## Proteins co-purifying with GFP-WDFY2 versus GFP alone from human hTERT-RPE1 cells

WDFY2 is an endosomal protein with WD40 repeats and a FYVE domain. The FYVE domain binds phosphatidylinositol 3-phosphate, which places WDFY2 at the base of retromer-containing endosomal tubules, and the protein has been proposed as a tumour suppressor. To find its binding partners, GFP-tagged WDFY2 or GFP alone was stably expressed in hTERT-RPE1 retinal pigment epithelial cells and captured from cell lysates with GFP-Trap beads. Proteins recovered with the fusion were then compared with those recovered with GFP alone.

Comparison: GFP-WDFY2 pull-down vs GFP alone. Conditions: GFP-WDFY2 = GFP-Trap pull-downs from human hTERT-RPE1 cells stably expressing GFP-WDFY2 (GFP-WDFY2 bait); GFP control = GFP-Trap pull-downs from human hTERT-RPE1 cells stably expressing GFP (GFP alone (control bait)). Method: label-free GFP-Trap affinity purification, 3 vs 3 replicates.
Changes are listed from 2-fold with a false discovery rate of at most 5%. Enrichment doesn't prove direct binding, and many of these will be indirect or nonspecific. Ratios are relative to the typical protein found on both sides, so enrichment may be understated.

Of 521 proteins compared, 172 were enriched.

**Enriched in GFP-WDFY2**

| gene | protein name | fold | same direction in | q |
| --- | --- | --- | --- | --- |
| NUDT21 | Cleavage and polyadenylation specificity factor subunit 5 | 46× | 3/3 | 0.0002 |
| MTCL1 | Microtubule cross-linking factor 1 | 18× | 3/3 | 1e-06 |
| U2AF2 | Splicing factor U2AF 65 kDa subunit | 17× | 3/3 | 4e-07 |
| MTCL2 | Microtubule cross-linking factor 2 | 10× | 3/3 | 1e-06 |
| MAST2 | Microtubule-associated serine/threonine-protein kinase 2 | 10× | 3/3 | 0.0003 |
| U2AF1 | Splicing factor U2AF 35 kDa subunit | 9.5× | 3/3 | 1e-05 |
| PRMT3 | Protein arginine N-methyltransferase 3 | 9.3× | 3/3 | 1e-06 |
| NCL | Nucleolin | 8.8× | 3/3 | 4e-06 |
| LUC7L2/FMC1 | Putative RNA-binding protein Luc7-like 2 | 8.4× | 3/3 | 0.0008 |
| HNRNPK | Heterogeneous nuclear ribonucleoprotein K | 8.3× | 3/3 | 4e-07 |
| CAVIN1 | Caveolae-associated protein 1 | 7.6× | 3/3 | 1e-06 |
| SF3B4 | Splicing factor 3B subunit 4 | 7.5× | 3/3 | 8e-06 |
| CCDC124 | Coiled-coil domain-containing protein 124 | 7.3× | 3/3 | 1e-06 |
| SRRM1 | Serine/arginine repetitive matrix protein 1 | 7× | 3/3 | 1e-06 |
| UBAP2 | Ubiquitin-associated protein 2 | 4.5× | 3/3 | 1e-06 |
| ATXN2 | Ataxin-2 | 4.4× | 3/3 | 2e-06 |
| EIF4E2 | Eukaryotic translation initiation factor 4E type 2 | 4.2× | 3/3 | 4e-06 |
| CACTIN | Splicing factor Cactin | 4× | 3/3 | 0.0005 |
| FAM32A | Protein FAM32A | 3.9× | 2/2 | 0.0007 |
| DHX15 | ATP-dependent RNA helicase DHX15 | 3.6× | 3/3 | 0.0002 |
| GIGYF2 | GRB10-interacting GYF protein 2 | 3.5× | 3/3 | 1e-06 |
| DDX3X/DDX3Y | ATP-dependent RNA helicase DDX3X | 3.4× | 3/3 | 1e-06 |
| MCRIP1 | Mapk-regulated corepressor-interacting protein 1 | 3.4× | 3/3 | 0.0004 |
| PLAT | Tissue-type plasminogen activator | 3.4× | 3/3 | 0.002 |
| LOXL1 | Lysyl oxidase homolog 1 | 3.4× | 3/3 | 0.02 |
| DEK | Protein DEK | 3× | 3/3 | 0.006 |
| SF1 | Splicing factor 1 | 3× | 3/3 | 0.0006 |
| LARP1 | La-related protein 1 | 2.8× | 3/3 | 4e-06 |
| TSR1 | Pre-rRNA-processing protein TSR1 homolog | 2.8× | 3/3 | 0.0003 |
| KIF1C | Kinesin-like protein KIF1C | 2.7× | 3/3 | 5e-05 |
| HMGA1 | High mobility group protein HMG-I/HMG-Y | 2.7× | 3/3 | 0.0009 |
| SF3B2 | Splicing factor 3B subunit 2 | 2.7× | 3/3 | 1e-05 |
| PIN4 | Peptidyl-prolyl cis-trans isomerase NIMA-interacting 4 | 2.7× | 2/2 | 0.002 |
| DDX21 | Nucleolar RNA helicase 2 | 2.6× | 3/3 | 0.002 |
| RPS27 | Small ribosomal subunit protein eS27 | 2.6× | 3/3 | 0.003 |
| EIF1AX/EIF1AY | Eukaryotic translation initiation factor 1A, X-chromosomal | 2.6× | 3/3 | 0.0001 |
| SNRPD2 | Small nuclear ribonucleoprotein Sm D2 | 2.6× | 3/3 | 0.04 |
| TRMT112 | Multifunctional methyltransferase subunit TRM112-like protein | 2.5× | 3/3 | 0.0002 |
| HNRNPUL1 | Heterogeneous nuclear ribonucleoprotein U-like protein 1 | 2.4× | 3/3 | 0.0005 |
| RBM39 | RNA-binding protein 39 | 2.3× | 3/3 | 3e-05 |
| RPL8 | Large ribosomal subunit protein uL2 | 2.3× | 2/2 | 0.003 |
| HMGN2/HMGN3 | Non-histone chromosomal protein HMG-17 | 2.3× | 2/2 | 0.0006 |
| LTV1 | Protein LTV1 homolog | 2.3× | 3/3 | 0.0002 |
| DNAJC10 | DnaJ homolog subfamily C member 10 | 2.3× | 3/3 | 0.005 |
| MATR3 | Matrin-3 | 2.2× | 3/3 | 0.0002 |
| DHX9 | ATP-dependent RNA helicase A | 2.1× | 3/3 | 0.0004 |
| LOX | Protein-lysine 6-oxidase | 2.1× | 3/3 | 0.004 |
| TMA7 | Translation machinery-associated protein 7 | 2× | 3/3 | 0.02 |

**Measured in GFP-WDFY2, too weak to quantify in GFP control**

| gene | protein | replicates detected |
| --- | --- | --- |
| WDFY2 | WD repeat and FYVE domain-containing protein 2 | 3/3 |
| CEP170 | Centrosomal protein of 170 kDa | 3/3 |
| DST | Dystonin | 3/3 |
| PLEKHA5 | Pleckstrin homology domain-containing family A member 5 | 3/3 |
| PPFIBP1 | Liprin-beta-1 | 3/3 |
| MACF1 | Microtubule actin crosslinking factor 1 | 3/3 |
| EIF5B | Eukaryotic translation initiation factor 5B | 3/3 |
| ABCF1 | ATP-binding cassette sub-family F member 1 | 3/3 |
| NAV1 | Neuron navigator 1 | 3/3 |
| SBF1 | Myotubularin-related protein 5 | 3/3 |
| PTPN14 | Tyrosine-protein phosphatase non-receptor type 14 | 3/3 |
| STARD13 | StAR-related lipid transfer protein 13 | 3/3 |
| ARHGEF2 | Rho guanine nucleotide exchange factor 2 | 3/3 |
| MYO9B | Unconventional myosin-IXb | 3/3 |
| EIF3A | Eukaryotic translation initiation factor 3 subunit A | 3/3 |
| UPF2 | Regulator of nonsense transcripts 2 | 3/3 |
| CPSF6 | Cleavage and polyadenylation specificity factor subunit 6 | 3/3 |
| CAMSAP2 | Calmodulin-regulated spectrin-associated protein 2 | 3/3 |
| PPFIA1 | Liprin-alpha-1 | 3/3 |
| MAST4 | Microtubule-associated serine/threonine-protein kinase 4 | 3/3 |
| WBP11 | WW domain-binding protein 11 | 3/3 |
| VAMP3 | Vesicle-associated membrane protein 3 | 3/3 |
| CEP170B | Centrosomal protein of 170 kDa protein B | 3/3 |
| RASAL2 | Ras GTPase-activating protein nGAP | 3/3 |
| PATL1 | Protein PAT1 homolog 1 | 3/3 |
| PPP1R13L | RelA-associated inhibitor | 3/3 |
| NOB1 | RNA-binding protein NOB1 | 3/3 |
| CPSF7 | Cleavage and polyadenylation specificity factor subunit 7 | 3/3 |
| EIF3C/EIF3CL | Eukaryotic translation initiation factor 3 subunit C | 3/3 |
| UPF3B | Regulator of nonsense transcripts 3B | 3/3 |
| SYNJ2 | Synaptojanin-2 | 3/3 |
| EIF3L | Eukaryotic translation initiation factor 3 subunit L | 3/3 |
| MAP4 | Microtubule-associated protein 4 | 3/3 |
| NCOA5 | Nuclear receptor coactivator 5 | 3/3 |
| GIGYF1 | GRB10-interacting GYF protein 1 | 3/3 |
| KANK2 | KN motif and ankyrin repeat domain-containing protein 2 | 3/3 |
| ARHGEF40 | Rho guanine nucleotide exchange factor 40 | 3/3 |
| PRPF38B | Pre-mRNA-splicing factor 38B | 3/3 |
| SMG6 | Telomerase-binding protein EST1A | 3/3 |
| EIF3B | Eukaryotic translation initiation factor 3 subunit B | 3/3 |
| RBM26 | RNA-binding protein 26 | 3/3 |
| API5 | Apoptosis inhibitor 5 | 3/3 |
| EIF3D | Eukaryotic translation initiation factor 3 subunit D | 3/3 |
| RIOK2 | Serine/threonine-protein kinase RIO2 | 3/3 |
| SRSF11 | Serine/arginine-rich splicing factor 11 | 3/3 |
| MAP1S | Microtubule-associated protein 1S | 3/3 |
| CAMSAP1 | Calmodulin-regulated spectrin-associated protein 1 | 3/3 |
| MVP | Major vault protein | 3/3 |
| EIF3H | Eukaryotic translation initiation factor 3 subunit H | 3/3 |
| ARHGAP22 | Rho GTPase-activating protein 22 | 3/3 |
| PNO1 | RNA-binding protein PNO1 | 3/3 |
| EIF3E | Eukaryotic translation initiation factor 3 subunit E | 3/3 |
| HHIP | Hedgehog-interacting protein | 3/3 |
| BUD23 | 18S rRNA (guanine-N(7))-methyltransferase | 3/3 |
| PDZD11 | PDZ domain-containing protein 11 | 3/3 |
| KIF2A | Kinesin-like protein KIF2A | 3/3 |
| EIF3M | Eukaryotic translation initiation factor 3 subunit M | 3/3 |
| DERPC | Decreased expression in renal and prostate cancer protein | 3/3 |
| DBR1 | Lariat debranching enzyme | 3/3 |
| DLG5 | Disks large homolog 5 | 3/3 |
| LUC7L | Putative RNA-binding protein Luc7-like 1 | 3/3 |
| MTMR1 | Phosphatidylinositol-3-phosphate phosphatase MTMR1 | 3/3 |
| NEMF | Ribosome quality control complex subunit NEMF | 3/3 |
| WASL | Actin nucleation-promoting factor WASL | 3/3 |
| LSM1 | U6 snRNA-associated Sm-like protein LSm1 | 3/3 |
| PAK4 | Serine/threonine-protein kinase PAK 4 | 3/3 |
| FAM98B | Protein FAM98B | 3/3 |
| CDK17 | Cyclin-dependent kinase 17 | 3/3 |
| AP3D1 | AP-3 complex subunit delta-1 | 3/3 |
| OSBPL3 | Oxysterol-binding protein-related protein 3 | 3/3 |
| MAGI1 | Membrane-associated guanylate kinase, WW and PDZ domain-containing protein 1 | 3/3 |
| RAVER1 | Ribonucleoprotein PTB-binding 1 | 3/3 |
| ARHGAP23 | Rho GTPase-activating protein 23 | 3/3 |
| CDC20 | Cell division cycle protein 20 homolog | 3/3 |
| EIF3F | Eukaryotic translation initiation factor 3 subunit F | 3/3 |
| PPIL4 | Peptidyl-prolyl cis-trans isomerase-like 4 | 3/3 |
| PRC1 | Protein regulator of cytokinesis 1 | 3/3 |
| RNPS1 | RNA-binding protein with serine-rich domain 1 | 3/3 |
| CLK3 | Dual specificity protein kinase CLK3 | 3/3 |
| PUF60 | Poly(U)-binding-splicing factor PUF60 | 3/3 |
| ZNF598 | E3 ubiquitin-protein ligase ZNF598 | 3/3 |
| LSM2 | U6 snRNA-associated Sm-like protein LSm2 | 3/3 |
| CMAS | N-acylneuraminate cytidylyltransferase | 3/3 |
| PCBP2 | Poly(rC)-binding protein 2 | 3/3 |
| FRMD4A | FERM domain-containing protein 4A | 3/3 |
| CARD6 | Caspase recruitment domain-containing protein 6 | 3/3 |
| RIOK1 | Serine/threonine-protein kinase RIO1 | 3/3 |
| ABLIM3 | Actin-binding LIM protein 3 | 3/3 |
| SLAIN2 | SLAIN motif-containing protein 2 | 3/3 |
| CHERP | Calcium homeostasis endoplasmic reticulum protein | 3/3 |
| DHX38 | Pre-mRNA-splicing factor ATP-dependent RNA helicase PRP16 | 3/3 |
| SNW1 | SNW domain-containing protein 1 | 3/3 |
| LUC7L3 | Luc7-like protein 3 | 3/3 |
| DIAPH3 | Protein diaphanous homolog 3 | 3/3 |
| LARP4 | La-related protein 4 | 3/3 |
| EIF3I | Eukaryotic translation initiation factor 3 subunit I | 3/3 |
| SEPTIN7 | Septin-7 | 3/3 |
| FRMD6 | FERM domain-containing protein 6 | 3/3 |
| CPEB4 | Cytoplasmic polyadenylation element-binding protein 4 | 3/3 |
| LUZP1 | Leucine zipper protein 1 | 3/3 |
| SVIL | Supervillin | 3/3 |
| LSM3 | U6 snRNA-associated Sm-like protein LSm3 | 3/3 |
| LARP4B | La-related protein 4B | 3/3 |
| MARK2 | Serine/threonine-protein kinase MARK2 | 3/3 |
| SCYL1 | N-terminal kinase-like protein | 3/3 |
| PRICKLE2 | Prickle-like protein 2 | 3/3 |
| PARD3 | Partitioning defective 3 homolog | 3/3 |
| SEPTIN2 | Septin-2 | 3/3 |
| SEPTIN9 | Septin-9 | 3/3 |
| PQBP1 | Polyglutamine-binding protein 1 | 3/3 |
| CLASP2 | CLIP-associating protein 2 | 3/3 |
| SNRNP27 | U4/U6.U5 small nuclear ribonucleoprotein 27 kDa protein | 3/3 |
| TCF25 | Ribosome quality control complex subunit TCF25 | 3/3 |
| RSRC2 | Arginine/serine-rich coiled-coil protein 2 | 3/3 |
| KSR1 | Kinase suppressor of Ras 1 | 3/3 |
| SNRPA1 | U2 small nuclear ribonucleoprotein A' | 3/3 |
| LSM7 | U6 snRNA-associated Sm-like protein LSm7 | 3/3 |
| TAF2 | Transcription initiation factor TFIID subunit 2 | 3/3 |
| NFX1 | Transcriptional repressor NF-X1 | 3/3 |
| EIF3K | Eukaryotic translation initiation factor 3 subunit K | 3/3 |
| ASCC3 | Activating signal cointegrator 1 complex subunit 3 | 3/3 |
| ZNF277 | Zinc finger protein 277 | 3/3 |
| EIF4ENIF1 | Eukaryotic translation initiation factor 4E transporter | 3/3 |
| ATP5F1C | ATP synthase F(1) complex subunit gamma, mitochondrial | 3/3 |

Many of the most strongly enriched proteins are mRNA splicing and processing factors (U2AF2, U2AF1, SF3B4, SF1, SRRM1, NUDT21) or RNA-granule proteins (ATXN2, UBAP2, LARP1, GIGYF2). Such proteins often co-purify nonspecifically from lysates, so they may not be genuine WDFY2 partners. Several large microtubule and cytoskeletal linkers (MACF1, DST, CEP170, NAV1) were detected only with the WDFY2 bait; enrichment over the GFP control does not by itself show direct binding.